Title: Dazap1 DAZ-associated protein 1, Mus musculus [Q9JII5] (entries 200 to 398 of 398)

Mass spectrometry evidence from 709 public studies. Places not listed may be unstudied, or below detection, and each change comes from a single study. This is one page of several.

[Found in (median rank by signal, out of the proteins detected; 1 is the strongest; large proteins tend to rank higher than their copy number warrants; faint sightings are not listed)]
  synovial fluid cells: rank 1400 of 3100 (1 study)
  rectus femoris muscle: rank 1300 of 2700 (1 study)
  bone marrow-derived macrophages: rank 1500 of 3600 (13 studies, middle half 1000 to 1600)
  aorta: rank 1700 of 4600 (2 studies, 1500 to 1800)
  podocytes: rank 1800 of 5500 (2 studies, 1200 to 2400)
  right ventricle: rank 1700 of 5000 (2 studies, 1500 to 2000)
  bone marrow: rank 1300 of 2600 (3 studies, 1100 to 1500)
  LLC cells: rank 1800 of 5500 (1 study)
  KP-1 cells: rank 1500 of 3600 (1 study)
  reprogrammed hepatocytes: rank 1600 of 3800 (1 study)
  type II pneumocytes: rank 1000 of 1600 (1 study)
  left atrium: rank 1900 of 5500 (1 study)
  granulosa cells: rank 1400 of 3200 (1 study)
  glomeruli: rank 2500 of 9700 (1 study)
  liver: rank 1800 of 4900 (76 studies, middle half 1300 to 2100)
  CT26 cells: rank 1200 of 2100 (1 study)
  full-grown oocytes: rank 1500 of 3400 (1 study)
  KPK cells: rank 1600 of 3700 (1 study)
  pulmonary artery smooth muscle cells: rank 1200 of 2200 (1 study)
  Hoxb8-FL cells: rank 1300 of 2600 (1 study)
  pancreatic beta cells: rank 1400 of 2700 (2 studies, 460 to 2300)
  colon crypt stem cells: rank 1100 of 1600 (1 study)
  embryo: rank 2000 of 5400 (2 studies, 1700 to 2200)
  cecal submucosal edema: rank 1200 of 2100 (1 study)
  alveolar type 2 cells: rank 1600 of 3700 (1 study)
  peritoneal mast cells: rank 1900 of 4700 (1 study)
  sublingual gland: rank 1700 of 3900 (1 study)
  back skin: rank 1600 of 3600 (1 study)
  sciatic nerve: rank 2200 of 6400 (5 studies, 1200 to 2600)
  morula: rank 1600 of 3300 (1 study)
  soleus muscle: rank 1900 of 4500 (4 studies, 1300 to 2400)
  3T3-L1 adipocytes: rank 1500 of 3000 (1 study)
  colon epithelial cells: rank 1900 of 4700 (5 studies, 1100 to 4000)
  Y1 cells: rank 1600 of 3400 (1 study)
  hippocampus: rank 1800 of 4400 (35 studies, middle half 1400 to 2400)
  reticulocytes: rank 1400 of 2500 (1 study)
  lymph node fibroblastic reticular cells: rank 1500 of 2800 (1 study)
  tibialis anterior muscle: rank 1600 of 3000 (1 study)
  quadriceps muscle: rank 1900 of 4200 (2 studies, 1700 to 2000)
  lens fiber cells: rank 1400 of 2300 (1 study)
  lens: rank 1600 of 3100 (2 studies, 1200 to 1900)
  heart: rank 1900 of 4000 (24 studies, middle half 1600 to 2100)
  pancreas: rank 2500 of 7400 (2 studies, 1200 to 3800)
  skeletal muscle: rank 1800 of 3800 (8 studies, middle half 1600 to 2000)
  brain: rank 2000 of 4700 (36 studies, middle half 1400 to 2600)
  motor cortex: rank 1400 of 2100 (1 study)
  dorsal root ganglion macrophages: rank 1300 of 1900 (1 study)
  right atrium: rank 2200 of 5500 (2 studies, 1700 to 2800)
  immortalized macrophages: rank 1800 of 3400 (2 studies, 1100 to 2500)
  corpus callosum: rank 2200 of 5100 (2 studies, 1300 to 3000)
  hippocampal neurons: rank 2600 of 7300 (2 studies, 1400 to 3800)
  intestinal crypts: rank 1900 of 4100 (1 study)
  cortex: rank 2000 of 4200 (3 studies, 1200 to 3400)
  adipose tissue: rank 2500 of 6500 (1 study)
  forepaw: rank 1800 of 3500 (1 study)
  colon (Mus musculus with Citrobacter rodentium): rank 2200 of 4700 (1 study)
  cardiomyocytes: rank 2400 of 5800 (2 studies, 2300 to 2400)
  circle of Willis: rank 2000 of 4000 (1 study)
  NSC-34 cells: rank 2500 of 6300 (1 study)
  kidney abscess (Mus musculus with Staphylococcus aureus): rank 1500 of 2100 (1 study)
  spinal cord: rank 1900 of 3500 (3 studies, 1300 to 2800)
  primary hepatocytes: rank 2300 of 4900 (2 studies, 1600 to 2900)
  gastrocnemius muscle: rank 2100 of 4100 (3 studies, 1700 to 2400)
  kidney tubules: rank 2500 of 6100 (2 studies, 2100 to 3000)
  submandibular gland: rank 2000 of 3900 (1 study)
  blastocyst: rank 2200 of 4400 (3 studies, 1200 to 3200)
  hypothalamus: rank 2600 of 6300 (5 studies, 1600 to 3500)
  B16-F10 cells: rank 2900 of 7400 (1 study)
  striatum: rank 2600 of 6100 (6 studies, 1300 to 4600)
  tenocytes: rank 2700 of 6200 (1 study)
  GT1-7 cells: rank 2100 of 3700 (1 study)
  alveolar macrophages: rank 2200 of 4000 (1 study)
  muscle: rank 2100 of 3500 (2 studies, 1900 to 2200)
  cortical cultures (Mus musculus with Human alphaherpesvirus 1): rank 2300 of 4100 (1 study)
  preosteoclasts: rank 2700 of 5600 (1 study)
  heart infarct border zone: rank 2000 of 2900 (1 study)
  thalamus: rank 3500 of 8800 (1 study)
  mini-oocytes: rank 3000 of 6000 (1 study)
  prefrontal cortex: rank 2900 of 5600 (4 studies, 2100 to 3200)
  Th17 cells: rank 2700 of 4600 (2 studies, 1200 to 4100)
  N9 microglia: rank 3200 of 6300 (1 study)
  diaphragm: rank 3200 of 6100 (1 study)
  colon epithelium (Mus musculus with Citrobacter rodentium): rank 3400 of 6300 (1 study)
  MH22a cells: rank 3500 of 6300 (1 study)
  liver-recruited macrophages: rank 3100 of 4600 (1 study)
  cortical astrocytes: rank 3900 of 6500 (1 study)
  forebrain: rank 4500 of 7600 (1 study)
  ML-1 cells: rank 4300 of 7000 (1 study)
  mammary xenograft tumor (Homo sapiens with Mus musculus): rank 5100 of 8300 (1 study)

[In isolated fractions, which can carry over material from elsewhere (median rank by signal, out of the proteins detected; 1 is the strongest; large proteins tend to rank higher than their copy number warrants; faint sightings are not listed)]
  pachytene/diplotene/diakinesis spermatocytes, chromatin: rank 62 of 2000 (1 study)
  iKras PDAC cells, RNA-bound proteins (OOPS interface): rank 200 of 2200 (1 study)
  dental epithelium, nucleus: rank 200 of 2000 (1 study)
  embryonic stem cells, nuclear extract: rank 290 of 3200 (2 studies)
  liver, nuclear extract: rank 440 of 6500 (1 study)
  bone marrow, membranes: rank 530 of 8500 (1 study)
  MIN6 cells, culture medium: rank 190 of 1100 (1 study)
  bone marrow neutrophils, neutrophil extracellular traps: rank 390 of 4600 (1 study)
  kidney, nuclear extract: rank 510 of 7200 (1 study)
  pluripotent stem cells, chromatin: rank 480 of 5600 (1 study)
  embryonic stem cells, nucleus: rank 460 of 4200 (3 studies, 300 to 620)
  early differentiated embryonic stem cells, chromatin: rank 500 of 4200 (1 study)
  embryonic stem cells, chromatin: rank 450 of 3200 (5 studies, 73 to 470)
  bone marrow neutrophils, neutrophil extracellular traps (Mus musculus with SFTS virus): rank 590 of 4200 (1 study)
  C2C12 cells, nucleus: rank 700 of 5800 (1 study)
  stem cells, chromatin: rank 630 of 4300 (1 study)
  epiblast stem cells, chromatin: rank 640 of 4000 (1 study)
  Engelbreth-Holm-Swarm sarcoma, extracellular matrix: rank 410 of 1600 (1 study)
  RAW264.7 cells, phagosomes: rank 560 of 2800 (1 study)
  lung, nuclear extract: rank 960 of 7400 (1 study)
  hepatic stellate cells, cytosol: rank 640 of 3100 (1 study)
  small intestinal epithelial cells, membranes: rank 910 of 6400 (1 study)
  mesothelial cells, membranes: rank 940 of 6000 (1 study)
  C2C12 cells, cytoplasm: rank 1000 of 6900 (1 study)
  cortical neuron soma, soma: rank 930 of 5800 (1 study)
  liver, nucleus: rank 650 of 2800 (1 study)
  embryonic stem cells, cytosol: rank 720 of 3300 (1 study)
  frontal cortex, synaptosomes: rank 740 of 3100 (1 study)
  liver, extracellular matrix: rank 710 of 2800 (1 study)
  induced regulatory T cells, cell surface: rank 650 of 2400 (1 study)
  brain, nucleus: rank 750 of 3100 (1 study)
  cancer-associated fibroblasts, culture medium: rank 820 of 3400 (1 study)
  iKras PDAC cells, OOPS organic phase: rank 750 of 2800 (1 study)
  small intestinal epithelial cells, cytosol: rank 1100 of 4900 (1 study)
  hepatic stellate cells, membranes: rank 1000 of 3900 (1 study)
  bone marrow, cytoplasm: rank 1500 of 7300 (1 study)
  retina, membranes: rank 1300 of 4200 (1 study)
  gonadal white adipocytes, culture medium: rank 1900 of 6900 (1 study)
  brain microvessels, microvascular fragments: rank 2600 of 9100 (1 study)

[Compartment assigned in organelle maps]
  nucleus, non-chromatin: E14TG2a cells

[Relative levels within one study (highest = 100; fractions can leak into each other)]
  spleen 100, thymus 100, lung 37
  microglia 100, BV-2 cells 28, cultured microglia 17
  paw skin 100, dorsal root ganglion 96, dorsal spinal cord 74, sciatic nerve 41
  fractions of neural stem cells: nucleus 100, whole 37, cytosol 29
  cerebellum 100, olfactory bulb 64, septum 57, frontal cortex 51, down to striatum 49
  rod photoreceptors 100, cone photoreceptors 33
  fractions of 4T1 cells: large extracellular vesicles 100, small extracellular vesicles 85, 2800 g pellet 85, blebbisomes 29

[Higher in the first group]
  blastocyst vs full-grown oocyte, in blastocysts from C57BL/6J female x PWK/PhJ male mice, cultured in vitro from 8-cell embryos vs full-grown oocytes of C57BL/6J female mice: 1.8× (n=2)
  insulin glargine vs vehicle, in Atm knockout, in cerebellum of adult mice: 1.5× (n=3)
  unilateral ureteral obstruction vs sham operation, in kidney of adult mice: 1.7× (n=5)
  high-fat diet vs regular chow diet, 3 months, in liver of Ldlr-deficient mice: 3.5× (n=6)
  obese-mouse adipocyte EVs (ultracentrifugation) vs vehicle, in SILAC heavy-labelled mouse MIN6 insulinoma cells: 1.6× (n=4)
  4F mini-oocytes (day 21) vs in vivo fully grown oocytes, in oocyte-like cells (mini-oocytes) induced in culture from mouse embryonic stem cells vs fully grown oocytes collected from ovaries of mice: 1.9× (n=3)
  monocytic MDSC vs TAM, in purified monocytic myeloid-derived suppressor cells differentiated ex vivo from bone marrow of C57BL/6 mice vs ex vivo differentiated bone marrow-derived myeloid cells of C57BL/6 mice cultured in B16F0-MCSF conditioned medium: 2.7× (n=3)
  24 h 2D culture of primary hepatocytes vs whole liver, in primary hepatocytes isolated from liver of adult male C57BL/6NTac mice and 2D-cultured vs liver of adult male C57BL/6NTac mice: 2× (n=8)
  Tmem232 knockout vs wild type, in sperm from the cauda epididymis of 8-week-old male mice: 2.1× (n=3)
  smooth muscle-specific LRP1 knockout vs wild type, in superior mesenteric artery of 14-week-old mice: 1.9× (n=4)

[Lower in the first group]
  LPS + IL-4 stimulation vs naive, in primary B cells from mouse lymph nodes, activated in culture: 1.6× (n=3)
  activated vs naive, in primary B cells from mouse lymph nodes: 2.2× (n=3)
  LPS and IL-4 (24 h) vs naive, in CD19+ B cells sorted from lymph nodes of adult C57BL/6 mice: 1.7× (n=3)
  anti-CD40 + IL-4 (40 h) vs naive, in B cells purified from lymph nodes of adult C57BL/6 mice: 1.5× (n=3)
  anti-IgM (40 h) vs naive, in B cells purified from lymph nodes of adult C57BL/6 mice: 1.6× (n=3)
  anti-IgM + anti-CD40 (40 h) vs naive, in B cells purified from lymph nodes of adult C57BL/6 mice: 1.7× (n=3)
  anti-IgM + anti-CD40 + IL-4 (40 h) vs naive, in B cells purified from lymph nodes of adult C57BL/6 mice: 1.7× (n=3)
  anti-IgM + IL-4 (40 h) vs naive, in B cells purified from lymph nodes of adult C57BL/6 mice: 1.6× (n=3)
  high-fat diet vs normal chow diet, in interscapular brown adipose tissue of mice: 1.5× (n=4)
  wild-type C. rodentium-attached cells (6 dpi) vs uninfected, in EpCAM+ colonic epithelial cells sorted from distal colon of C57BL/6 mice: 1.9× (n=3)
  CRM12 C. rodentium-attached cells (6 dpi) vs uninfected, in EpCAM+ colonic epithelial cells sorted from distal colon of C57BL/6 mice: 2.3× (n=3)
  C. rodentium-attached vs non-attached cells, CRM12 infection at 6 dpi, in EpCAM+ colonic epithelial cells sorted from distal colon of C57BL/6 mice: 1.7× (n=3)
  hepatocyte Tsc1 knockout vs wild type, in livers of adult female mice after 24 h fasting: 1.3× (n=4)
  hepatocyte Tsc1 knockout with RagA GTP vs wild type, in livers of adult female mice after 24 h fasting: 1.9× (n=4)
  postnatal day 15 vs day 10, in oocytes isolated from mouse ovaries: 1.5× (n=6)
  postnatal day 21 vs day 15, in oocytes isolated from mouse ovaries: 1.5× (n=6)
  activated (CD11a-positive) vs control (CD11a-negative) CD4+ T cells, in wild-type mice, in flow-sorted splenic CD4+ T cells from Plasmodium chabaudi-infected mice at day 6 of infection: 1.6× (n=3)
  human aromatase overexpression (AROM+) vs wild type, in testis of 11-month-old male mice: 1.8× (n=3)

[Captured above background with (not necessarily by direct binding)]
  UV cross-linked vs non-cross-linked, R6/2 model, in RNA-bound peptides from brain cells of 12-week-old wild-type and R6/2 Huntington's disease model mice: 82× (n=5)
  NET RNA probe pull-down vs FLUC RNA probe pull-down, in lysates of differentiated mouse CAD cells: 2.1× (n=4)
  anti-ESRRB IP vs control antibody IP, asynchronous cells, in control-antibody and anti-ESRRB chromatin immunoprecipitates from crosslinked mouse E14 embryonic stem cells: quantified only in Asyn ESRRB IP (n=3)
  EU-labelled vs no-EU control, 0 h of NANOG degradation, in EU-RNA click-chemistry pull-downs from mouse embryonic stem cells: 2.4× (n=3)
  EU-labelled vs no-EU control, 2 h of NANOG degradation, in EU-RNA click-chemistry pull-downs from mouse embryonic stem cells: 2.7× (n=3)
  EU-labelled vs no-EU control, 6 h of NANOG degradation, in EU-RNA click-chemistry pull-downs from mouse embryonic stem cells: 3.5× (n=3)
  BRD2 (anti-mAID) pull-down vs IgG control, in anti-mAID pull-downs from nuclear extracts of mouse embryonic stem cells with endogenous BRD2-mAID-V5: 2.3× (n=3)
  CLOCK pull-down vs IgG control, ZT7, in chromatin immunoprecipitates from formaldehyde-crosslinked liver of C57BL/6N mice: 4.8× (n=4)
  BMAL1 pull-down vs IgG control, ZT4, in chromatin immunoprecipitates from formaldehyde-crosslinked lung of C57BL/6N mice: 6.4× (n=3)
  CLOCK pull-down vs IgG control, ZT4, in chromatin immunoprecipitates from formaldehyde-crosslinked lung of C57BL/6N mice: 11× (n=3)
  BMAL1 pull-down vs IgG control, ZT7, in chromatin immunoprecipitates from formaldehyde-crosslinked lung of C57BL/6N mice: 4× (n=3)
  CLOCK pull-down vs IgG control, ZT7, in chromatin immunoprecipitates from formaldehyde-crosslinked lung of C57BL/6N mice: 7.7× (n=3)
  CLOCK pull-down vs control IgG, in anti-BMAL1, anti-CLOCK and control IgG chromatin pull-downs from crosslinked nuclear extracts of lung of adult C57BL/6N mice: quantified only in Lung CLOCK (n=4)
  UV-crosslinked vs non-crosslinked oligo-dT pull-down, normoxia, in oligo-dT pull-downs of mRNA-bound proteins from mouse mIMCD-3 cells: 3.4× (n=4)
  5'tRF-Glu(CTC) mimic pull-down vs scrambled RNA pull-down, in RNA pull-downs from mouse MIN6 insulinoma cells: 40× (n=4)
  TRAK RNA probe pull-down vs FLUC RNA probe pull-down, in lysates of differentiated mouse Neuro-2a cells: 2.2× (n=4)
  wild-type SFPQ pull-down vs empty vector, in co-immunoprecipitations from mouse N2A cells expressing HA-tagged human SFPQ variants or empty vector: 3.7× (n=4)
  altSFPQ pull-down vs empty vector, in co-immunoprecipitations from mouse N2A cells expressing HA-tagged human SFPQ variants or empty vector: 3.1× (n=4)
  NLS-truncated SFPQ pull-down vs empty vector, in co-immunoprecipitations from mouse N2A cells expressing HA-tagged human SFPQ variants or empty vector: 2.9× (n=4)
  5' triphosphate dsRNA vs 5' hydroxyl dsRNA, in nucleic acid affinity pull-downs from lysates of mouse RAW 264.7 macrophages: quantified only in dsRNA-PPP (n=4)
  5' cap0 dsRNA vs 5' hydroxyl dsRNA, in nucleic acid affinity pull-downs from lysates of mouse RAW 264.7 macrophages: quantified only in dsRNA-CAP0 (n=4)
  B2 SINE 3' fragment RNA pull-down vs biotin-only pull-down, in sciatic nerve axoplasm of mice, pulled down with biotinylated RNA: 2.6× (n=3)
  Anxa1-Cre APEX2 pull-down vs Cre-negative control, Lrrk2 G2019S vehicle, in streptavidin pull-downs of APEX2-biotinylated proteins from the substantia nigra pars compacta of adult mice with Anxa1-Cre-targeted dopamine neurons: quantified only in G2019S vehicle (n=3)

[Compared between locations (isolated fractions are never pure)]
  cerebellum vs frontal cortex, in Mus musculus: 1.8× higher (n=8)
  Lgr5-high cells vs Lgr5-low cells, in Mus musculus: 1.6× higher (n=12)
  pericentric heterochromatin vs whole nuclei, liver, in Mus musculus liver: 13× lower (n=3)
  lung vs kidney, in Mus musculus: quantified only in lung (n=3)
  lung vs liver, ZT7, in Mus musculus nuclear extract: 2× lower (n=3)
  nucleus vs whole cell input, in mouse neural stem cells: 2.6× higher (n=4)
  nucleus vs cytosol, in mouse neural stem cells: 3.1× higher (n=4)
  outer nuclear layer vs photoreceptor segments, in control mice, in Mus musculus: 3× higher (n=6)
  TIS vs parental cell lysate, in Mus musculus T-cell blasts: 4.9× lower (n=3)
  exosomes vs parental cell lysate, in Mus musculus T-cell blasts: 2.5× lower (n=3)
  exosomes vs parental cell lysate, in Mus musculus T-cell blasts: 3.6× lower (n=3)

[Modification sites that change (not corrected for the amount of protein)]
  S3 phosphorylation (Q9JII5): pilocarpine-induced status epilepticus vs mock treatment, both 4 h after, diazepam given to both, in hippocampus of adult male C57BL/6N mice: 3.4× higher (n=4)